**Mus musculus Pop1, Processing of 1, ribonuclease P/MRP family, (S. cerevisiae) [Q8K205]**

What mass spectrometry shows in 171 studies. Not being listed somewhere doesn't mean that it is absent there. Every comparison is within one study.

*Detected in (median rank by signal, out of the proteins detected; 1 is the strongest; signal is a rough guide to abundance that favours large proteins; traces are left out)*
- ML-1 cells	#820 of 7000 (1 study)
- KP-1 cells	#640 of 3600 (1 study)
- spermatogonia	#720 of 4600 (1 study)
- KPK cells	#660 of 3700 (1 study)
- LLC cells	#1100 of 5500 (1 study)
- CGR8 cells	#1200 of 6000 (1 study)
- lymph node T cells	#1400 of 7000 (1 study)
- MH22a cells	#1300 of 6300 (1 study)
- embryonic stem cells	#1200 of 4900 (15 studies, middle half 1000 to 1300)
- pluripotent stem cells	#1500 of 7000 (1 study)
- hepatoma cells	#1700 of 8600 (1 study)
- Pfa1 cells	#1200 of 4100 (1 study)
- IMG microglial cells	#1600 of 7700 (2 studies, 1300 to 1900)
- gastruloids	#1400 of 5000 (1 study)
- blood progenitor cells	#1800 of 8300 (1 study)
- MIN6 cells	#1800 of 8300 (1 study)
- activated B cells	#1700 of 7800 (2 studies, 1400 to 2100)
- primary myoblasts	#1400 of 5000 (2 studies, 1300 to 1600)
- embryonic fibroblasts	#1600 of 6400 (11 studies, middle half 1200 to 2300)
- kidney tubules	#1700 of 6600 (1 study)
- Th17 cells	#1600 of 6000 (1 study)
- BV-2 cells	#1600 of 6000 (3 studies, 940 to 2300)
- lung tumor-derived cells	#890 of 1800 (1 study)
- CD8+ T cells	#1700 of 6600 (8 studies, middle half 1200 to 2300)
- NSC-34 cells	#1700 of 6300 (1 study)
- pre-B cells	#1200 of 3100 (1 study)
- retinal progenitor cells	#1500 of 4700 (1 study)
- B16 cells	#1700 of 5600 (1 study)
- N9 microglia	#1800 of 6300 (1 study)
- Th2 cells	#1900 of 7200 (2 studies, 1600 to 2200)
- cytotoxic T cells	#1800 of 6300 (4 studies, 1500 to 2300)
- anterior presomitic mesoderm	#2000 of 7500 (1 study)
- cancer-associated fibroblasts	#1700 of 5500 (1 study)
- embryo	#1700 of 5700 (1 study)
- pancreas	#2100 of 7900 (1 study)
- mIMCD-3 cells	#1600 of 4700 (1 study)
- somites	#2100 of 7500 (1 study)
- fibroblasts	#2000 of 6400 (2 studies, 1200 to 2800)
- head	#1900 of 5800 (1 study)
- induced regulatory T cells	#1600 of 3800 (1 study)
- T cells	#2000 of 6100 (1 study)
- posterior presomitic mesoderm	#2200 of 7400 (1 study)
- CT26 cells	#1200 of 2100 (1 study)
- B cells	#2200 of 6000 (3 studies, 990 to 2700)
- LM3 cells	#2200 of 5800 (1 study)
- preCFU-E bone marrow progenitors	#2000 of 4400 (1 study)
- CD4+ T cells	#2500 of 7100 (6 studies, 1600 to 3100)
- spleen B cells	#2400 of 5900 (2 studies, 2200 to 2700)
- neural stem cells	#1900 of 3400 (1 study)
- preMegE bone marrow progenitors	#2100 of 4200 (1 study)
- naive CD8+ T cells	#2200 of 4700 (2 studies)
- neural progenitor cells	#2500 of 6300 (1 study)
- Ba/F3 cells	#2300 of 5300 (2 studies, 2200 to 2500)
- neocortex	#2300 of 5100 (1 study)
- kidney medullary cells	#2100 of 4200 (1 study)
- intestinal crypts	#2100 of 4100 (1 study)
- thymus	#3000 of 8000 (1 study)
- spinal cord neural stem cells	#2500 of 5400 (1 study)
- C2C12 cells	#2700 of 6100 (2 studies, 2400 to 2900)
- immortalized bone marrow-derived macrophages	#2000 of 3200 (2 studies, 1900 to 2100)
- pancreatic cancer cells	#3100 of 7100 (1 study)
- cortical astrocytes	#3000 of 6500 (1 study)
- Hepa 1-6 cells	#2500 of 4500 (1 study)
- testis	#3200 of 7200 (3 studies, 2500 to 3800)
- Hoxb8 progenitor cells	#2700 of 4800 (1 study)
- AML12 cells	#2600 of 4100 (1 study)
- small intestine epithelium	#2800 of 4900 (1 study)
- iKras PDAC cells	#2900 of 5100 (1 study)
- mini-oocytes	#3200 of 6000 (1 study)
- glomeruli	#4100 of 9700 (1 study)
- mast cells	#3400 of 6600 (1 study)
- hematopoietic progenitor cells	#3400 of 6600 (1 study)
- AML cells	#3100 of 5600 (1 study)
- podocytes	#3600 of 7400 (1 study)
- bEnd.3 cells	#3100 of 5600 (1 study)
- lineage-negative bone marrow cells	#2700 of 4000 (1 study)
- marginal zone B cells	#3000 of 4900 (1 study)
- splenic marginal zone B cells	#3000 of 4900 (1 study)
- microglia	#3700 of 7000 (1 study)
- bone marrow monocytes	#2800 of 4100 (1 study)
- bone marrow	#3800 of 7600 (2 studies, 3800 to 3900)
- spleen	#3900 of 7500 (5 studies, 3100 to 4300)
- cortical neurons	#4200 of 8600 (1 study)
- spinal cord stem cell cultures	#4100 of 7700 (1 study)
- hepatocytes	#3900 of 7100 (2 studies, 3800 to 4000)
- peritoneal mast cells	#3200 of 4700 (1 study)
- lung	#4400 of 8400 (3 studies, 3600 to 6300)
- embryonic cerebral cortex	#3800 of 6200 (2 studies, 3500 to 4100)
- forebrain	#4200 of 7600 (1 study)
- brain	#3900 of 6600 (3 studies, 2800 to 6000)
- intestinal epithelial cells	#4100 of 7300 (1 study)
- pancreatic epithelial cells	#3600 of 5400 (1 study)
- bone marrow-derived macrophages	#4000 of 6300 (2 studies)
- preosteoclasts	#3800 of 5600 (1 study)
- glomerulus	#4400 of 7400 (2 studies, 4100 to 4700)
- bone marrow inflammatory monocytes	#4200 of 6700 (1 study)
- kidney glomerulus	#4900 of 8800 (1 study)
- thoracic aorta	#4700 of 7900 (1 study)
- liver	#4600 of 7600 (8 studies, middle half 4000 to 4900)
- gonadal white adipocytes	#4700 of 7600 (1 study)
- primary neurons	#5100 of 9200 (1 study)
- stomach	#4900 of 8000 (2 studies, 4500 to 5200)
- liver sinusoidal endothelial cells	#4400 of 6500 (1 study)
- large intestine	#4800 of 7300 (1 study)
- cultured microglia	#4800 of 7000 (1 study)
- kidney	#5300 of 8200 (3 studies, 4400 to 5400)
- hippocampal neurons	#5500 of 8000 (1 study)

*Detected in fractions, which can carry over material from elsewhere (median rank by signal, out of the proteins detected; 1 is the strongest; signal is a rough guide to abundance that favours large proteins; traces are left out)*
- embryonic fibroblasts, chromatin gradient fraction 2	#260 of 1900 (1 study)
- embryonic stem cells, nuclear extract	#420 of 3800 (1 study)
- pluripotent stem cells, chromatin	#650 of 5600 (1 study)
- C2C12 cells, nucleus	#770 of 5800 (1 study)
- embryonic stem cells, chromatin	#600 of 3500 (5 studies, 280 to 890)
- early differentiated embryonic stem cells, chromatin	#680 of 4200 (1 study)
- iKras PDAC cells, RNA-bound proteins (OOPS interface)	#510 of 2200 (1 study)
- stem cells, chromatin	#860 of 4600 (1 study)
- embryonic stem cells, nucleus	#1100 of 5400 (2 studies, 1100 to 1200)

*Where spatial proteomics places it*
- nucleus	liver

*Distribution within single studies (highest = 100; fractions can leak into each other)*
- BV-2 cells 100, microglia 31, cultured microglia 13

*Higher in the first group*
- primary B cells from mouse lymph nodes, activated in culture | LPS + IL-4 stimulation vs naive | 2.7× (n=3)
- primary B cells from mouse lymph nodes | activated vs naive | 2.6× (n=3)
- CD19+ B cells sorted from lymph nodes of adult C57BL/6 mice | LPS and IL-4 (24 h) vs naive | 2.2× (n=3)
- B cells purified from lymph nodes of adult C57BL/6 mice | anti-CD40 + IL-4 (40 h) vs naive | 1.7× (n=3)
- B cells purified from lymph nodes of adult C57BL/6 mice | anti-IgM (40 h) vs naive | 2.1× (n=3)
- B cells purified from lymph nodes of adult C57BL/6 mice | anti-IgM + anti-CD40 (40 h) vs naive | 2.5× (n=3)
- B cells purified from lymph nodes of adult C57BL/6 mice | anti-IgM + anti-CD40 + IL-4 (40 h) vs naive | 2.2× (n=3)
- B cells purified from lymph nodes of adult C57BL/6 mice | anti-IgM + IL-4 (40 h) vs naive | 2× (n=3)
- primary CD4+ T cells from mice transduced with an empty vector | CD3/CD28 activation for 24 h vs non-stimulated, empty vector | 1.6× (n=4)
- primary CD4+ T cells from mice transduced with an empty vector | CD3/CD28 activation for 48 h vs non-stimulated, empty vector | 1.7× (n=4)
- CD8+ T cells from wild-type mice | CD3/CD28 stimulation for 48 h vs not stimulated, Foxk1 knockout | 2.3× (n=4)
- mouse embryonic fibroblasts and early iPSC colonies during reprogramming with Yamanaka factors | CYLD-deficient vs wild-type, day 4 of reprogramming | 1.6× (n=3)
- mouse embryonic fibroblasts and early iPSC colonies during reprogramming with Yamanaka factors | day 3 vs day 0 of reprogramming, CYLD-deficient | 1.9× (n=3)
- mouse E14Tg2a embryonic stem cells | serum/LIF steady state vs 2iL ground state | 1.9× (n=3)
- mouse E14Tg2a embryonic stem cells | 2iL to serum/LIF for 1 day vs 2iL | 1.9× (n=3)
- mouse E14Tg2a embryonic stem cells | 2iL to serum/LIF for 3 days vs 2iL | 2.1× (n=3)
- mouse E14Tg2a embryonic stem cells | 2iL to serum/LIF for 7 days vs 2iL | 1.8× (n=3)
- mouse HL-1 cardiomyocyte cells | hypoxia (10% O2) 24 h vs normoxia | 2× (n=3)
- mouse HL-1 cardiomyocyte cells | hypoxia (10% O2) 48 h vs normoxia | 2.8× (n=3)
- naive CD4+ T cells purified from spleens of mice | 24 h activation with anti-CD3/CD28 vs resting, young mice | 4.6× (n=3)
- pancreas of mice | cerulein-induced acute pancreatitis vs sham | 1.6× (n=6)

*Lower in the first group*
- primary B cells from mouse lymph nodes, activated in culture | rapamycin vs no rapamycin, both with anti-IgM + anti-CD40 + IL-4 | 1.8× (n=3)
- primary B cells from mouse lymph nodes | MYCi361 vs untreated, both activated | 1.8× (n=3)
- mouse EPP2 pancreatic cancer cells with doxycycline-induced Cas9 | Elp3 knockout vs control, both with 50 nM rapamycin | 1.5× (n=5)
- mouse EPP2 pancreatic cancer cells with doxycycline-induced Cas9 | 50 nM rapamycin (40 h) vs DMSO in Ctu1 knockout cells | 1.6× (n=5)
- mouse EPP2 pancreatic cancer cells with doxycycline-induced Cas9 | 50 nM rapamycin (40 h) vs DMSO in Elp3 knockout cells | 1.7× (n=5)
- neutrophils differentiated from mouse Hoxb8 cells for 4 days vs mouse Hoxb8 cell-derived progenitors, before differentiation | day 4 neutrophils vs day 0 progenitors, control cells | 3.2× (n=3)
- kidney of C57BL/6J mice | 4 weeks vs 1 week of age | 1.8× (n=10)
- pancreatic islets of female mice | beta-cell Vps41 knockout vs floxed control | 1.9× (n=3)

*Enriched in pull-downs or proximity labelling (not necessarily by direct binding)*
- affinity pull-downs from cultured mouse cells | FUS pull-down vs control pull-down | 3.4× (n=4)
- anti-KLF5 and control IgG immunoprecipitations from mouse E14 embryonic stem cells | KLF5 antibody pull-down vs IgG control | quantified only in ESC KLF5 (n=3)
- anti-EED pull-downs from mouse trophoblast stem cells | EED pull-down from wild-type vs Eed knockout cells | 2.1× (n=3)

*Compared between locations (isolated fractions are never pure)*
- Mus musculus | liver vs brain | 1.4× higher (n=2)

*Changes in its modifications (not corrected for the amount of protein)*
- S584 phosphorylation (Q9D4G5): mouse embryonic stem cells grown in SILAC medium | etoposide (0.5 µM, 4 h) vs untreated | 3.1× higher (n=2)
- S62 phosphorylation (Q9D4G5): mouse Ba/F3 pro-B cells expressing JAK2 | ruxolitinib and EPO vs EPO alone, wild-type JAK2 | 1.8× lower (n=4)
- S754 phosphorylation (UID45716): mouse IB10 embryonic stem cells | 1 Gy X-rays vs unirradiated, 5 min after irradiation | 2.7× higher (n=6)
- S784 phosphorylation (Q8K205): ULK1/ULK2 double knockout mouse embryonic fibroblasts | HBSS starvation (1 h) vs fed DMEM, in ULK1-re-expressing cells | 1.9× higher (n=5)